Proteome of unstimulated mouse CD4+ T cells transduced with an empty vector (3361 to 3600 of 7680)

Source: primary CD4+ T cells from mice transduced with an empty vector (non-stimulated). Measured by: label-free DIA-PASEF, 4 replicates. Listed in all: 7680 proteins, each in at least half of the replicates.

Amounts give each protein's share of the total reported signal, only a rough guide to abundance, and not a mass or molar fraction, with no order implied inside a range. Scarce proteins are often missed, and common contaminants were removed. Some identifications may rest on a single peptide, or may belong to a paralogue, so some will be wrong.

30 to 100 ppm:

| Symbol | Name |
| --- | --- |
| 2310022A10Rik | RIKEN cDNA 2310022A10 gene |
| Abt1 | Activator of basal transcription 1 |
| Acap2 | Arf-GAP with coiled-coil, ANK repeat and PH domain-containing protein |
| Acp5 | Tartrate-resistant acid phosphatase type 5 |
| Acsf2 | Medium-chain acyl-CoA ligase ACSF2, mitochondrial |
| Adpgk | ADP-dependent glucokinase |
| Afg3l1 | Mitochondrial inner membrane m-AAA protease component AFG3L1 |
| Ahsa2 | Activator of 90 kDa heat shock protein ATPase homolog 2 |
| Akr1c18 | Aldo-keto reductase family 1 member C18 |
| Amfr | E3 ubiquitin-protein ligase AMFR |
| Anapc4 | Anaphase-promoting complex subunit 4 |
| Ap3m1 | AP-3 complex subunit mu-1 |
| Arb2a | Cotranscriptional regulator ARB2A |
| Arhgap18 | Rho GTPase-activating protein 18 |
| Arhgap27 | Rho GTPase-activating protein 27 |
| Armc6 | Armadillo repeat-containing protein 6 |
| Asap1 | Arf-GAP with SH3 domain, ANK repeat and PH domain-containing protein 1 |
| Asb6 | Ankyrin repeat and SOCS box protein 6 |
| Aspscr1 | Tether containing UBX domain for GLUT4 |
| Atad2b | ATPase family, AAA domain containing 2B |
| Atad5 | ATPase family AAA domain-containing protein 5 |
| Atp5pf | ATP synthase peripheral stalk subunit F6, mitochondrial |
| Baz1a | Bromodomain adjacent to zinc finger domain 1A |
| Baz2a | Bromodomain adjacent to zinc finger domain, 2A |
| Birc5 | Baculoviral IAP repeat-containing protein 5 |
| Bmp2k | BMP-2-inducible protein kinase |
| Bub1b | Mitotic checkpoint serine/threonine-protein kinase BUB1 beta |
| Casp1 | Caspase-1 |
| Ccnb1 | G2/mitotic-specific cyclin-B1 |
| Ccnk | Cyclin-K |
| Ccnt1 | Cyclin-T1 |
| Ccr7 | C-C chemokine receptor type 7 |
| Cdc34 | Ubiquitin-conjugating enzyme E2 R1 |
| Cenpv | Centromere protein V |
| Cert1 | Ceramide transfer protein |
| Cisd2 | CDGSH iron-sulfur domain-containing protein 2 |
| Clasp1 | CLIP associating protein 1 |
| Cnpy4 | Protein canopy homolog 4 |
| Cog5 | Conserved oligomeric Golgi complex subunit 5 |
| Col4a1 | Collagen alpha-1(IV) chain |
| Commd1 | COMM domain-containing protein 1 |
| Comp | Cartilage oligomeric matrix protein |
| Coq6 | Ubiquinone biosynthesis monooxygenase COQ6, mitochondrial |
| Cpped1 | Serine/threonine-protein phosphatase CPPED1 |
| Crybg1 | Crystallin beta-gamma domain containing 1 |
| Cst7 | Cystatin-F |
| Ctdp1 | RNA polymerase II subunit A C-terminal domain phosphatase |
| Ctla4 | Cytotoxic T-lymphocyte protein 4 |
| Cyba | Cytochrome b-245 light chain |
| Cyp20a1 | Cytochrome P450 20A1 |
| Czib | CXXC motif containing zinc binding protein |
| Ddx10 | Probable ATP-dependent RNA helicase DDX10 |
| Dennd2d | DENN/MADD domain containing 2D |
| Dera | Deoxyribose-phosphate aldolase |
| Dhodh | Dihydroorotate dehydrogenase (quinone), mitochondrial |
| Dhrs7 | Dehydrogenase/reductase SDR family member 7 |
| Dhx37 | DEAH (Asp-Glu-Ala-His) box polypeptide 37 |
| Diablo | Diablo IAP-binding mitochondrial protein |
| Dis3l2 | DIS3-like exonuclease 2 |
| Dlg1 | Disks large homolog 1 |
| Dmac1 | Distal membrane-arm assembly complex protein 1 |
| Dnajc19 | Mitochondrial import inner membrane translocase subunit TIM14 |
| Dph7 | Diphthine methyltransferase |
| Dsp | Desmoplakin |
| Dus3l | tRNA-dihydrouridine(47) synthase |
| Dvl2 | Segment polarity protein dishevelled homolog DVL-2 |
| E2f4 | Transcription factor E2F4 |
| Eea1 | Early endosome antigen 1 |
| Ehmt2 | Euchromatic histone lysine N-methyltransferase 2 |
| Eif4e2 | Eukaryotic translation initiation factor 4E type 2 |
| Eif4ebp2 | Eukaryotic translation initiation factor 4E-binding protein 2 |
| Elovl5 | Very long chain fatty acid elongase 5 |
| Elp5 | Elongator complex protein 5 |
| Erbin | Erbin |
| Ercc6l | DNA excision repair protein ERCC-6-like |
| Ergic3 | Endoplasmic reticulum-Golgi intermediate compartment protein 3 |
| Exoc1 | Exocyst complex component 1 |
| F13a1 | Coagulation factor XIII A chain |
| Fam169b | Protein FAM169B |
| Fastkd2 | FAST kinase domain-containing protein 2, mitochondrial |
| Fcho1 | F-BAR domain only protein 1 |
| Fntb | Protein farnesyltransferase subunit beta |
| Foxj3 | Forkhead box protein J3 |
| Fryl | FRY like transcription coactivator |
| Fto | Alpha-ketoglutarate-dependent dioxygenase FTO |
| Fxr2 | FMR1 autosomal homolog 2 |
| Gabarapl2 | Gamma-aminobutyric acid receptor-associated protein-like 2 |
| Gabpb2 | GA-binding protein subunit beta-2 |
| Gale | UDP-glucose 4-epimerase |
| Gemin4 | Gem (Nuclear organelle) associated protein 4 |
| Gimap5 | GTPase IMAP family member 5 |
| Gimap6 | GTPase IMAP family member 6 |
| Gmeb2 | Glucocorticoid modulatory element-binding protein 2 |
| Gne | Bifunctional UDP-N-acetylglucosamine 2-epimerase/N-acetylmannosamine kinase |
| Gosr1 | Golgi SNAP receptor complex member 1 |
| Gsdmd | Gasdermin-D |
| Hbb-bh1 | Hemoglobin subunit beta-H1 |
| Hdac6 | Protein deacetylase HDAC6 |
| Hip1r | Huntingtin-interacting protein 1-related protein |
| Hjurp | Holliday junction recognition protein |
| Iah1 | Isoamyl acetate-hydrolyzing esterase 1 homolog |
| Igf2 | Insulin-like growth factor 2 |
| Ikbkb | IkappaB kinase |
| Irf2 | Interferon regulatory factor 2 |
| Irf3 | Interferon regulatory factor 3 |
| Iscu | Iron-sulfur cluster assembly enzyme ISCU |
| Kdm6a | Lysine-specific demethylase 6A |
| Khdc4 | KH homology domain-containing protein 4 |
| Kif21b | Kinesin family member 21B |
| Kifc5b | Kinesin-like protein |
| Knstrn | Small kinetochore-associated protein |
| Lamtor2 | Ragulator complex protein LAMTOR2 |
| Lmf2 | Lipase maturation factor 2 |
| Lrch1 | Leucine-rich repeats and calponin homology (CH) domain containing 1 |
| Mak16 | Protein MAK16 homolog |
| Map6 | Microtubule-associated protein 6 |
| Mcat | Malonyl-CoA-acyl carrier protein transacylase, mitochondrial |
| Mccc2 | Methylcrotonoyl-CoA carboxylase beta chain, mitochondrial |
| Mms19 | MMS19 nucleotide excision repair protein homolog |
| Mnat1 | CDK-activating kinase assembly factor MAT1 |
| Mpp1 | 55 kDa erythrocyte membrane protein |
| Mrpl11 | Large ribosomal subunit protein uL11m |
| Mrpl4 | Large ribosomal subunit protein uL4m |
| Mrps33 | Small ribosomal subunit protein mS33 |
| Msra | Mitochondrial peptide methionine sulfoxide reductase |
| Mtmr3 | Phosphatidylinositol-3-phosphate phosphatase |
| Myo1c | Unconventional myosin-Ic |
| Myo9b | Myosin IXb |
| Naa30 | N-alpha-acetyltransferase 30 |
| Nacc1 | Nucleus accumbens-associated protein 1 |
| Nbn | Nibrin |
| Ndrg3 | Protein NDRG3 |
| Ndufb1 | NADH dehydrogenase [ubiquinone] 1 beta subcomplex subunit 1 |
| Nedd1 | Protein NEDD1 |
| Nfatc1 | Nuclear factor of activated T cells, cytoplasmic, calcineurin dependent 1 |
| Nipbl | Nipped-B-like protein |
| Nln | Neurolysin, mitochondrial |
| Nmd3 | 60S ribosomal export protein NMD3 |
| Nme3 | Nucleoside diphosphate kinase 3 |
| Nsmce2 | E3 SUMO-protein ligase NSE2 |
| Orc3 | Origin recognition complex subunit 3 |
| Orc4 | Origin recognition complex subunit 4 |
| Osbpl8 | Oxysterol-binding protein-related protein 8 |
| Paip1 | Polyadenylate binding protein-interacting protein 1 |
| Pcf11 | Pre-mRNA cleavage complex 2 protein Pcf11 |
| Pdxk | Pyridoxal kinase |
| Pfkfb3 | 6-phosphofructo-2-kinase/fructose-2,6-biphosphatase 3 |
| Phf8 | Histone lysine demethylase PHF8 |
| Plcl2 | Inactive phospholipase C-like protein 2 |
| Pole2 | DNA polymerase epsilon subunit 2 |
| Ppp4r3b | Serine/threonine-protein phosphatase 4 regulatory subunit 3B |
| Prkcb | Protein kinase C beta type |
| Prune1 | Exopolyphosphatase PRUNE1 |
| Psd4 | PH and SEC7 domain-containing protein 4 |
| Psmg4 | Proteasome assembly chaperone 4 |
| Ptpn22 | Tyrosine-protein phosphatase non-receptor type 22 |
| Pts | 6-pyruvoyl tetrahydrobiopterin synthase |
| Pvr | Poliovirus receptor |
| Q3TQI7 | Splicing factor C9orf78 homolog |
| Rbm33 | RNA-binding protein 33 |
| Rbmx2 | RNA-binding motif protein, X-linked 2 |
| Rhot2 | Mitochondrial Rho GTPase 2 |
| Rif1 | Telomere-associated protein RIF1 |
| Rin3 | Ras and Rab interactor 3 |
| Rnaset2b | Ribonuclease T2B |
| Rnf126 | E3 ubiquitin-protein ligase RNF126 |
| Rngtt | mRNA-capping enzyme |
| Rpf1 | Ribosome production factor 1 |
| Rprd2 | Regulation of nuclear pre-mRNA domain-containing protein 2 |
| Rsf1 | Remodeling and spacing factor 1 |
| Rtf2 | Replication termination factor 2 |
| Samd1 | Sterile alpha motif domain-containing protein 1 |
| Scyl2 | SCY1-like protein 2 |
| Sil1 | Nucleotide exchange factor SIL1 |
| Slc35c1 | Putative multispan transmembrane protein |
| Slc39a7 | Zinc transporter SLC39A7 |
| Slc4a1ap | Solute carrier family 4 (anion exchanger), member 1, adaptor protein |
| Smarcd1 | SWI/SNF-related matrix-associated actin-dependent regulator of chromatin subfamily D member 1 |
| Smg1 | Serine/threonine-protein kinase SMG1 |
| Snip1 | Smad nuclear-interacting protein 1 |
| Snx27 | Sorting nexin-27 |
| Sp140 | Sp140 nuclear body protein |
| Sp3 | Transcription factor Sp3 |
| Spout1 | 28S rRNA (uridine-N(3))-methyltransferase |
| Srbd1 | S1 RNA-binding domain-containing protein 1 |
| Srcap | Snf2-related CREBBP activator protein |
| Srgap2 | SLIT-ROBO Rho GTPase-activating protein 2 |
| Ssbp3 | Single-stranded DNA-binding protein 3 |
| Ssna1 | Microtubule nucleation factor SSNA1 |
| Stim2 | Stromal interaction molecule 2 |
| Sts | Steryl-sulfatase |
| Stx6 | Syntaxin-6 |
| Stx7 | Syntaxin-7 |
| Suds3 | Sin3 histone deacetylase corepressor complex component SDS3 |
| Sypl | Synaptophysin-like protein |
| Taf6l | TAF6-like RNA polymerase II p300/CBP-associated factor-associated factor 65 kDa subunit 6L |
| Tars3 | Threonine--tRNA ligase 2, cytoplasmic |
| Tbce | Tubulin-specific chaperone E |
| Tecpr1 | Tectonin beta-propeller repeat-containing protein 1 |
| Tfb1m | Dimethyladenosine transferase 1, mitochondrial |
| Timm21 | Mitochondrial import inner membrane translocase subunit Tim21 |
| Timm22 | Mitochondrial import inner membrane translocase subunit Tim22 |
| Timm23 | Translocase of inner mitochondrial membrane 23 |
| Tmbim6 | Bax inhibitor 1 |
| Tmem106b | Transmembrane protein 106B |
| Tmem126a | Transmembrane protein 126A |
| Tmod2 | Tropomodulin-2 |
| Trabd | TraB domain-containing protein |
| Tradd | Tumor necrosis factor receptor type 1-associated DEATH domain protein |
| Traf3ip3 | TRAF3 interacting protein 3 |
| Trappc2l | Trafficking protein particle complex subunit 2-like protein |
| Trappc6b | Trafficking protein particle complex subunit 6B |
| Trim12c | Tripartite motif-containing 12C |
| Trmt10c | tRNA methyltransferase 10 homolog C |
| Trmt1l | tRNA (guanine(27)-N(2))-dimethyltransferase |
| Tubgcp2 | Gamma-tubulin complex component 2 |
| Txnrd2 | Thioredoxin reductase 2, mitochondrial |
| Uba7 | Ubiquitin-like modifier-activating enzyme 7 |
| Ube2g1 | Ubiquitin-conjugating enzyme E2 G1 |
| Ubqln4 | Ubiquilin-4 |
| Uck2 | Uridine-cytidine kinase 2 |
| Uevld | Ubiquitin-conjugating enzyme E2 variant 3 |
| Usp3 | Ubiquitin carboxyl-terminal hydrolase 3 |
| Usp47 | Ubiquitin carboxyl-terminal hydrolase 47 |
| Uvrag | UV radiation resistance-associated protein |
| Vamp4 | Vesicle-associated membrane protein 4 |
| Vamp7 | Vesicle-associated membrane protein 7 |
| Vcpip1 | Deubiquitinating protein VCPIP1 |
| Vps72 | Vacuolar protein sorting-associated protein 72 homolog |
| Vti1a | Vesicle transport through interaction with t-SNAREs homolog 1A |
| Wdr48 | WD repeat-containing protein 48 |
| Wdr74 | WD repeat-containing protein 74 |
| Wiz | Widely-interspaced zinc finger motifs |
| Xpo4 | Exportin 4 |
| Xrn1 | 5'-3' exoribonuclease 1 |
| Zc3h13 | Zinc finger CCCH domain-containing protein 13 |
| Zfyve19 | Abscission/NoCut checkpoint regulator |
| Zmynd8 | Zinc finger, MYND-type containing 8 |
| Znf148 | Zinc finger protein 148 |
| Znf330 | Zinc finger protein 330 |